Homo sapiens DUSP4, Dual specificity protein phosphatase 4

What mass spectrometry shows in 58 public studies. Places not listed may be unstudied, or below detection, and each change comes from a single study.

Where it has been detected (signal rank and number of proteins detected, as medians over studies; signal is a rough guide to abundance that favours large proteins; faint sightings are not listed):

* melanoma cells — rank 2200 of 7400 (1 study)
* KM12SM cells — rank 2400 of 6700 (1 study)
* A375R cells — rank 2300 of 5600 (1 study)
* NB1 cells — rank 2600 of 6700 (1 study)
* SK-MEL-2 cells — rank 2700 of 6600 (1 study)
* LM2 cells — rank 3100 of 7400 (1 study)
* MelJuSo cells — rank 3100 of 6700 (1 study)
* MD55A3 cells — rank 3500 of 7700 (1 study)
* K029A cells — rank 3500 of 6600 (1 study)
* WM239A cells — rank 3700 of 7200 (1 study)
* A375 cells — rank 4100 of 8000 (4 studies, 3900 to 4200)
* HCT116 cells — rank 4400 of 8700 (4 studies, 3100 to 5300)
* SNU-C5 cells (Homo sapiens with Escherichia coli) — rank 4500 of 9100 (1 study)
* PSN1 cells — rank 4600 of 8900 (1 study)
* MDA-MB-231 cells — rank 3800 of 5900 (7 studies, 1800 to 5900)
* SNU-C5 cells — rank 4600 of 8000 (1 study)
* SW1990 cells — rank 4300 of 7000 (1 study)
* KM12C cells — rank 4300 of 6800 (1 study)
* HT-29 cells — rank 4500 of 7500 (1 study)
* A549 cells — rank 4800 of 8200 (3 studies, 3000 to 6100)
* luminal progenitor cells — rank 4000 of 5800 (1 study)
* EGI-1 cells — rank 4000 of 5800 (1 study)
* SK-MEL-28 cells — rank 5600 of 11000 (1 study)
* AsPC-1 cells — rank 4400 of 6700 (1 study)
* PC-3 cells — rank 5500 of 9000 (1 study)
* HT-1080 cells — rank 5400 of 8200 (1 study)

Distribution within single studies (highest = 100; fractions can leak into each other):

* skin cancer cell lines 100, pancreas cancer cell lines 42, large intestine cancer cell lines 40, lung cancer cell lines 38, down to bone cancer cell lines 15
* HCC1419 cells 100, BT-20 cells 17, SUM149PT cells 12, HCC38 cells 11, down to MDA-MB-157 cells 6
* SUM185PE cells 100, MDA-MB-231 cells 38, MDA-MB-453 cells 29, HCC1937 cells 27, down to HCC2157 cells 20
* SK-MEL-1 cells 100, G-361 cells 57, SH-4 cells 46, A375 cells 42, down to RPMI-7951 cells 12
* 697 cells 100, CCRF-SB cells 83, COG-LL-402h cells 71, RCH-ACV cells 47, down to MN-60 cells 6
* SK-MEL-2 cells 100, NCI-H2030 cells 29, SK-MEL-147 cells 11, LPS141 cells 5

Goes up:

* gemcitabine plus JNK-IN-8 vs gemcitabine alone — human A375 melanoma cells — 1.5-fold (n=3)
* riboflavin-deficient vs 1 µM riboflavin medium, 96 h — human A375 melanoma cells — 1.5-fold (n=5)
* riboflavin-deficient vs 1 µM riboflavin medium, 144 h — human A375 melanoma cells — 2.2-fold (n=5)
* BRAF-inhibitor-resistant A375R vs parental A375, both DMSO-treated — BRAF-inhibitor-resistant human A375R melanoma cells selected with PLX4032 vs human A375 melanoma cells — 2.4-fold (n=4)
* SARS-CoV-2 infection vs mock infection, both with DMSO — human A549-hACE2 cells — 1.4-fold (n=2)
* ancestral SARS-CoV-2 (7 days) vs UV-inactivated ancestral virus — human Calu-3 lung adenocarcinoma cells — 1.4-fold (n=3)
* ancestral SARS-CoV-2 (7 days) vs not infected — human Calu-3 lung adenocarcinoma cells — 1.3-fold (n=3)
* alpha variant SARS-CoV-2 (7 days) vs not infected — human Calu-3 lung adenocarcinoma cells — 1.5-fold (n=3)
* CB039 (24 h) vs DMSO — human HCT-116 colon cancer cells — 1.7-fold (n=4)
* day 10 of neuronal differentiation vs undifferentiated iPSCs — human KOLF2.1J iPSCs differentiated into neurons in culture — quantified only in day 10 (n=5)
* day 14 of neuronal differentiation vs undifferentiated iPSCs — human KOLF2.1J iPSCs differentiated into neurons in culture — quantified only in day 14 (n=5)
* chronic BRAF-inhibitor resistant vs parental, both DMSO-treated — human K029A melanoma cells — 1.6-fold (n=3)
* triciribine (6 h) vs DMSO (6 h) — human KASUMI-2 acute lymphoblastic leukemia cells — 1.3-fold (n=4)
* triciribine (24 h) vs DMSO (24 h) — human KASUMI-2 acute lymphoblastic leukemia cells — 1.8-fold (n=4)
* transformed M1B26 cells vs MCF10A cells — FACS-sorted green-labelled human M1B26 cells (transformed MCF10A derivative) vs FACS-sorted red-labelled human MCF10A breast epithelial cells — quantified only in M1B26 alone (n=5)
* stimulation (anti-CD3/CD28, IL-12, IL-18, 18 h) vs IL-2 only — IL-2 expanded human MAIT cells isolated from blood and cultured — 4.8-fold (n=4)
* PMA vs untreated — human MO3.13 oligodendroglial cell line — 1.7-fold (n=3)
* 100 nM carfilzomib (4 h) vs DMSO — human OPM2 multiple myeloma cells — 1.3-fold (n=3)
* 10-fold excess cysteine vs complete medium (24 h) — human SKBR3 cells — 9.2-fold (n=3)

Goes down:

* vemurafenib (24 h) vs untreated — human A375 melanoma cells — quantified only in untreated (n=3)
* CR-1-31-B (10 nM, 36 h) vs DMSO — BRAF-inhibitor-resistant human A375R melanoma cells selected with PLX4032 — 2.1-fold (n=4)
* gefitinib (24 h) vs untreated, both with control siRNA — human A431 epidermoid carcinoma cells — 2.3-fold (n=3)
* gefitinib (48 h) vs untreated, both with control siRNA — human A431 epidermoid carcinoma cells — 2.6-fold (n=3)
* gefitinib (24 h) vs untreated, both with BCL6 siRNA — human A431 epidermoid carcinoma cells — 1.9-fold (n=3)
* gefitinib (48 h) vs untreated, both with BCL6 siRNA — human A431 epidermoid carcinoma cells — 2-fold (n=3)
* interferon gamma vs untreated — cultured human brain endothelial cells — 2.2-fold (n=3)
* 14 days of differentiation (PBS) vs undifferentiated — human neural stem cells differentiated in culture for 14 days vs human neural stem cells in culture — 3.6-fold (n=3)
* BRG1 knockout after 8 months vs early time point — human HCT116 colorectal cancer cells — 2.5-fold (n=2)
* NCGC-6782 (1 µM, 24 h) vs DMSO — human HT-1080 cells — 3.9-fold (n=4)
* squamous cell carcinoma vs adenocarcinoma — early-stage non-small cell lung cancer tumours — 1.6-fold (n=32)
* palbociclib (7 days) vs DMSO, in serum-containing medium — human MDA-MB-231 breast cancer cells — 1.4-fold (n=2)
* palbociclib (7 days) vs DMSO, serum-free medium for the last 24 h — human MDA-MB-231 breast cancer cells — 1.9-fold (n=3)
* actinomycin D (18 h) vs untreated — human MDA-MB-231 breast cancer cells — quantified only in untreated (n=5)
* radioresistant vs parental (radiosensitive) — human MDA-MB-231 triple-negative breast cancer cells — 2.5-fold (n=3)
* ALKAL2 with lorlatinib vs ALKAL2 alone, 24 h — human NB1 neuroblastoma cells — 1.9-fold (n=2)
* 5 uM brequinar (24 h) vs DMSO — human PaTu-8902 pancreatic cancer cells — 2.6-fold (n=3)
* differentiation for 10 days vs undifferentiated, wild type — human SH-SY5Y neuroblastoma cells — quantified only in WT undifferentiated (n=3)
* MVA infection (12 h) vs mock-infected (12 h) — PMA-differentiated human THP-1 macrophages — 2.2-fold (n=2)
* MVA infection with cytosine arabinoside (12 h) vs mock-infected (12 h) — PMA-differentiated human THP-1 macrophages — 2.4-fold (n=2)

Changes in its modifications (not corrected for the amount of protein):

* S345 phosphorylation (Q13115): trametinib (1 µM, 2 h) vs DMSO — human WM239a melanoma cells stably expressing BRAF V600E — 13-fold lower (n=4)
* T359 phosphorylation (Q13115): cisplatin for 24 h vs untreated, V5-CT45 cells — human OVCAR5 ovarian cancer cells — 2.1-fold higher (n=4)